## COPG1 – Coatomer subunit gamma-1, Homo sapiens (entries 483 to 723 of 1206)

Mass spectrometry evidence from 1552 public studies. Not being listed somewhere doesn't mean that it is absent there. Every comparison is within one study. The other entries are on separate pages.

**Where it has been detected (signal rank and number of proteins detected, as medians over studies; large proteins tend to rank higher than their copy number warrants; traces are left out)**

* OCI cells: #550 of 2900 (1 study)
* olfactory neuroepithelial cells: #560 of 2900 (1 study)
* platelets: #580 of 3100 (7 studies, 500 to 1300)
* brain endothelial cells: #950 of 8500 (1 study)
* skin-derived mast cells: #660 of 4100 (1 study)
* LPS141 cells: #840 of 6600 (1 study)
* MV4-11 cells: #830 of 6300 (6 studies, 540 to 1200)
* UMRC-2 cells: #510 of 2400 (1 study)
* meningioma: #420 of 1600 (2 studies, 340 to 500)
* thymus: #580 of 3100 (1 study)
* Merkel cell carcinoma xenograft tumor (Homo sapiens with Mus musculus): #1100 of 11000 (1 study)
* pancreatic stellate cells: #550 of 2800 (2 studies, 260 to 840)
* ML-2 cells: #800 of 5800 (1 study)
* ACHN cells: #620 of 3400 (1 study)
* T24 cells: #700 of 4400 (4 studies, 290 to 1400)
* LX-2 cells: #910 of 7300 (2 studies, 740 to 1100)
* adipose tissue mast cells: #580 of 3000 (1 study)
* MKL-1 cells (Homo sapiens with Merkel cell polyomavirus): #670 of 3900 (1 study)
* JHOC-5 cells: #890 of 6900 (2 studies, 800 to 970)
* LS174T cells: #740 of 4700 (2 studies, 620 to 850)
* MD55A3 cells: #940 of 7700 (1 study)
* liver metastasis: #900 of 7000 (1 study)
* colon organoids: #630 of 3300 (3 studies, 340 to 1100)
* A375R cells: #820 of 5600 (1 study)
* testis: #680 of 3900 (2 studies, 380 to 980)
* HaCaT cells: #680 of 3900 (7 studies, 320 to 950)
* SK-N-SH cells (Homo sapiens with Severe acute respiratory syndrome coronavirus 2): #740 of 4600 (1 study)
* kidney endothelial cells: #1000 of 8500 (1 study)
* lung endothelial cells: #1000 of 8500 (1 study)
* olfactory mucosa: #640 of 3300 (1 study)
* melanoma: #940 of 7300 (3 studies, 510 to 1200)
* EBC-1 cells: #780 of 5000 (2 studies, 620 to 930)
* maternal-fetal contact region: #380 of 1200 (1 study)
* MEL202 R625G-DEG cells: #980 of 7900 (1 study)
* liver endothelial cells: #1000 of 8400 (1 study)
* HMEC-1 cells: #640 of 3300 (1 study)
* BT-20 cells: #860 of 6000 (2 studies, 530 to 1200)
* HPDE cells: #560 of 2500 (1 study)
* BEAS-2B cells: #560 of 2500 (3 studies, 490 to 620)
* A431 cells: #880 of 6200 (4 studies, 700 to 2100)
* placental villi: #630 of 3200 (1 study)
* SK-HEP-1 cells: #670 of 3600 (1 study)
* proximal tubular epithelial cells: #890 of 6400 (1 study)
* testicular peritubular cells: #380 of 1200 (1 study)
* 451Lu cells: #710 of 4000 (1 study)
* ascending colon: #540 of 2300 (1 study)
* RD cells (Homo sapiens with Enterovirus A71): #580 of 2600 (1 study)
* RS4;11 cells: #870 of 5800 (1 study)
* AML cells: #870 of 5800 (4 studies, 180 to 1400)
* iPSC-derived endothelial cells: #940 of 6700 (1 study)
* iPSC-derived microglia: #790 of 4800 (4 studies, 240 to 900)
* HEK293T cells: #820 of 5100 (48 studies, middle half 670 to 1000)
* A2780 cells: #990 of 7300 (3 studies, 810 to 1700)
* C1R cells: #550 of 2200 (1 study)
* adrenal gland: #920 of 6300 (3 studies, 510 to 1100)
* Expi293F cells: #680 of 3400 (1 study)
* KGN cells: #740 of 4100 (3 studies, 350 to 880)
* hepatocyte-like cells: #670 of 3300 (1 study)
* mitral valve: #640 of 3000 (1 study)
* KCNR cells: #1100 of 8700 (1 study)
* pheochromocytoma cells: #710 of 3600 (1 study)
* distal colon: #470 of 1600 (1 study)
* 2-cell embryo: #920 of 6100 (1 study)
* dermal interstitial fluid: #420 of 1300 (1 study)
* HEK293 cells: #850 of 5100 (50 studies, middle half 630 to 1100)
* Burkitt lymphoma tumor: #830 of 4900 (1 study)
* Caki-2 cells: #540 of 2100 (2 studies, 490 to 600)
* K562 cells: #920 of 5900 (24 studies, middle half 720 to 1200)
* primary hepatocytes: #840 of 4900 (3 studies, 820 to 890)
* SK-MEL-239 cells: #820 of 4700 (1 study)
* HMC3 cells: #1100 of 8100 (2 studies, 650 to 1500)
* germinal vesicle oocytes: #940 of 6000 (1 study)
* OE33 cells: #820 of 4600 (2 studies, 530 to 1100)
* EGI-1 cells: #930 of 5800 (1 study)
* NCI-H2030 cells: #920 of 5600 (2 studies, 590 to 1200)
* thyroid gland: #770 of 4000 (3 studies, 480 to 820)
* RH36 cells: #800 of 4300 (1 study)
* LP-1 cells: #1100 of 8100 (1 study)
* colon: #810 of 4300 (9 studies, middle half 440 to 820)
* MCF7-TR cells: #440 of 1300 (1 study)
* Huh7 xenograft tumor (Homo sapiens with Mus musculus): #820 of 4400 (1 study)
* breast: #630 of 2600 (5 studies, 510 to 1400)
* glioblastoma cells: #880 of 5000 (6 studies, 330 to 1600)
* amnion: #570 of 2100 (1 study)
* SK-MEL-2 cells: #1000 of 6600 (1 study)
* NT2-D1 cells: #860 of 4800 (1 study)
* OVCAR-3 cells: #1100 of 7300 (3 studies, 870 to 1300)
* fibroblastic foci: #560 of 2000 (2 studies, 360 to 760)
* B-ALL cells: #530 of 1800 (1 study)
* kidney tubules: #890 of 5000 (1 study)
* nasal secretions: #470 of 1400 (1 study)
* HPB-ALL cells: #720 of 3200 (1 study)
* iPS cells: #780 of 3800 (4 studies, 420 to 1100)
* mural thrombus: #530 of 1700 (1 study)
* KURAMOCHI cells: #900 of 5100 (1 study)
* CD4+ T cells: #910 of 5200 (4 studies, 510 to 1800)
* skin organoid epidermis: #1100 of 7100 (1 study)
* bone marrow leukemic blasts: #590 of 2200 (1 study)
* ALL-SIL cells: #730 of 3300 (1 study)
* neutrophils: #710 of 3100 (4 studies, 640 to 1200)
* oral squamous cell carcinoma tissue: #530 of 1700 (1 study)
* NCM460 cells: #470 of 1300 (1 study)
* OV81.2 cells: #1100 of 7200 (1 study)
* teratoma: #750 of 3400 (1 study)
* induced pluripotent stem cells: #1100 of 7000 (20 studies, middle half 930 to 1300)
* OSU-CLL cells: #380 of 840 (1 study)
* SH-SY5Y cells: #1100 of 7100 (16 studies, middle half 800 to 1200)
* HEK293 Flp-In cells: #1200 of 8400 (1 study)
* DU145 cells: #1000 of 6200 (2 studies, 910 to 1100)
* oral squamous cell carcinoma: #880 of 4600 (1 study)
* midbrain organoids: #860 of 4400 (2 studies, 330 to 1400)
* H1299 cells: #1100 of 7300 (3 studies, 860 to 1200)
* HEK293A cells: #870 of 4400 (1 study)
* Jurkat cells: #990 of 5600 (19 studies, middle half 760 to 1200)
* LUHMES cells: #900 of 4700 (2 studies, 590 to 1200)
* CD8+ T cell clones: #700 of 2800 (1 study)
* tonsil: #790 of 3600 (2 studies, 730 to 850)
* cartilage: #330 of 620 (1 study)
* DLD-1 cells: #820 of 3800 (9 studies, middle half 700 to 1000)
* MDA-MB-415 cells: #850 of 4000 (1 study)
* BE(2)-C cells: #980 of 5400 (2 studies, 610 to 1400)
* CD8+ T cells: #650 of 2400 (4 studies, 540 to 1000)
* proximal colon: #530 of 1600 (1 study)
* HCC827 cells: #900 of 4500 (2 studies, 120 to 1700)
* visceral adipose tissue: #650 of 2400 (2 studies, 630 to 670)
* MEG-01 cells: #1100 of 7300 (2 studies, 930 to 1400)
* QBI-293 cells: #1100 of 7000 (1 study)
* kidney: #800 of 3600 (6 studies, 290 to 1200)
* MOLT-16 cells: #780 of 3400 (1 study)
* cortical organoids: #940 of 4900 (4 studies, 580 to 1000)
* esophagus: #710 of 2800 (6 studies, 380 to 970)
* medulloblastoma: #1200 of 7700 (2 studies, 800 to 1600)
* NT2 cells: #1100 of 6100 (2 studies, 1000 to 1100)
* small airway: #700 of 2600 (1 study)
* iris: #720 of 2800 (1 study)
* MOLM-13 cells: #960 of 4800 (4 studies, 450 to 1100)
* SU-DIPGXIII cells: #700 of 2600 (1 study)
* P12-ICHIKAWA cells: #800 of 3300 (1 study)
* intervertebral disc (Homo sapiens with Mycobacterium tuberculosis): #520 of 1400 (1 study)
* iPSC-derived cortical neurons: #1000 of 5500 (2 studies, 530 to 1500)
* SF188 cells: #730 of 2800 (1 study)
* H9 embryonic stem cells: #940 of 4600 (1 study)
* breast cell lines: #670 of 2300 (1 study)
* embryonic stem cells: #1200 of 7100 (6 studies, 480 to 2100)
* myotubes: #700 of 2500 (3 studies, 320 to 950)
* iPSC-derived astrocytes: #1200 of 6800 (4 studies, 700 to 1600)
* VL-17A cells: #1100 of 6100 (1 study)
* intrahepatic cholangiocarcinoma cell lines: #730 of 2700 (1 study)
* liver microtissues: #510 of 1300 (1 study)
* LOUCY cells: #860 of 3600 (1 study)
* head and neck squamous cell carcinoma tumor: #1400 of 9200 (1 study)
* HEK293T cells (Homo sapiens with Severe acute respiratory syndrome coronavirus 2): #1000 of 5200 (1 study)
* thoracic aorta: #1200 of 6800 (1 study)
* iPSC-derived neuronal cells: #1300 of 7600 (1 study)
* HMy2.C1R cells: #1300 of 7700 (1 study)
* iPSC-derived neurons: #1200 of 6800 (6 studies, 890 to 1900)
* Flp-In 293 cells: #1300 of 7700 (1 study)
* lung adenocarcinoma cells: #1200 of 7100 (2 studies, 580 to 1800)
* skull bone marrow: #950 of 4300 (1 study)
* T-ALL cells: #1000 of 4800 (2 studies, 650 to 1300)
* RT-112 cells: #730 of 2600 (2 studies, 97 to 1400)
* terminal ileum: #560 of 1500 (1 study)
* diffuse intrinsic pontine glioma cells: #740 of 2600 (1 study)
* blastocyst: #1100 of 5800 (1 study)
* ChiPS4 cells: #900 of 3900 (1 study)
* BPH1 cells: #580 of 1600 (1 study)
* DAOY cells: #1100 of 5900 (2 studies, 790 to 1500)
* OVSAHO cells: #1000 of 5000 (1 study)
* QH cells: #880 of 3500 (1 study)
* KARPAS-45 cells: #860 of 3400 (1 study)
* placenta: #590 of 1600 (3 studies, 350 to 870)
* 3D intestinal model (Homo sapiens with Entamoeba histolytica): #520 of 1200 (1 study)
* CaOV3 cells: #1000 of 5000 (1 study)
* HCC1937 cells: #940 of 4100 (1 study)
* hepatocyte spheroids: #840 of 3200 (3 studies, 570 to 940)
* SK-N-SH cells (Homo sapiens with Japanese encephalitis virus): #840 of 3200 (1 study)
* subcutaneous adipose tissue: #930 of 3900 (3 studies, 620 to 2000)
* CCRF-CEM cells: #900 of 3600 (1 study)
* umbilical cord blood: #700 of 2200 (1 study)
* HSB-2 cells: #860 of 3300 (1 study)
* left atrium: #1100 of 5300 (1 study)
* endometrium: #940 of 4000 (1 study)
* skin: #880 of 3400 (11 studies, middle half 660 to 1000)
* A549-ACE2 cells (Homo sapiens with Severe acute respiratory syndrome-related coronavirus): #1200 of 5700 (1 study)
* endometrial organoids: #500 of 1100 (1 study)
* pancreatic cancer cells: #1200 of 6300 (3 studies, 600 to 1600)
* hematopoietic stem cells: #900 of 3500 (1 study)
* urinary bladder: #850 of 3100 (2 studies, 590 to 1100)
* pancreatic ductal adenocarcinoma cells: #580 of 1400 (1 study)
* HepaRG cells: #720 of 2200 (3 studies, 580 to 900)
* SK-N-BE(2)-C cells: #1100 of 4700 (1 study)
* menstrual blood-derived mesenchymal stem cells: #550 of 1300 (1 study)
* duodenum: #570 of 1300 (2 studies, 480 to 650)
* upper respiratory tract swabs (Homo sapiens with Severe acute respiratory syndrome coronavirus 2): #540 of 1200 (1 study)
* SK-N-SH cells: #900 of 3300 (1 study)
* stem cell-derived islets: #1100 of 4700 (1 study)
* neural stem cells: #1400 of 8400 (2 studies, 1100 to 1800)
* HEK293T cells (Homo sapiens with Human immunodeficiency virus 1): #440 of 800 (1 study)
* 143B cells: #1100 of 4500 (1 study)
* PANC-1 and stellate cell co-culture: #740 of 2200 (1 study)
* bone marrow reticulocytes: #660 of 1700 (1 study)
* leukemic stem/progenitor cells: #1400 of 7800 (1 study)
* osteosarcoma cells: #1300 of 7100 (1 study)
* PEER cells: #930 of 3400 (1 study)
* lateral ganglionic eminence: #440 of 770 (1 study)
* intermediate monocytes: #1000 of 4100 (1 study)
* cerebellar cortex: #450 of 790 (1 study)
* giant cell tumor of bone cells: #1300 of 7000 (1 study)
* embryo: #550 of 1200 (1 study)
* prefrontal cortex: #1500 of 8500 (1 study)
* adrenal medulla: #790 of 2400 (1 study)
* SK-N-SH cells (Homo sapiens with West Nile virus): #910 of 3200 (1 study)
* peripheral blood leukocytes: #1000 of 4100 (1 study)
* H1944 cells: #830 of 2700 (1 study)
* T-REx-293 cells: #1400 of 7100 (2 studies, 970 to 1700)
* glomerulus: #700 of 1900 (3 studies, 510 to 1500)
* tumor interstitial fluid: #610 of 1400 (2 studies, 360 to 860)
* NBL-S cells: #1000 of 3900 (1 study)
* blood neutrophils: #970 of 3500 (10 studies, middle half 870 to 1100)
* dermis: #830 of 2500 (2 studies, 560 to 1100)
* iPSC-derived dopaminergic neurons: #1500 of 8800 (1 study)
* SeAx cells: #970 of 3500 (1 study)
* epidermal keratinocytes: #900 of 2900 (3 studies, 560 to 960)
* HCC38 cells: #510 of 960 (1 study)
* iPSC-derived cardiomyocytes: #1100 of 4600 (8 studies, middle half 840 to 1200)
* HK-2 cells: #1100 of 4600 (2 studies, 920 to 1300)
* H1975 cells: #920 of 3000 (1 study)
* N/TERT-1 keratinocytes: #1400 of 6900 (1 study)
* ES-2 cells: #1200 of 4800 (1 study)
* carotid atherosclerotic plaque: #920 of 3000 (2 studies, 800 to 1000)
* anus: #850 of 2600 (1 study)
* gingival crevicular fluid (Homo sapiens with microbial community): #840 of 2500 (1 study)
* pluripotent stem cells: #1300 of 5600 (1 study)
* chronic lymphocytic leukemia cells: #1000 of 3800 (3 studies, 370 to 1200)
* colon cancer cells: #1300 of 6100 (1 study)
* LNCaP-abl cells: #740 of 1900 (1 study)
* epidermis: #820 of 2300 (3 studies, 640 to 1300)
* Huh7 cells (Homo sapiens with Zika virus): #730 of 1800 (1 study)
* medial ganglionic eminence: #480 of 760 (1 study)
* Purkinje cells: #1000 of 3400 (1 study)
* cerebral organoids: #1300 of 5400 (9 studies, middle half 1100 to 1600)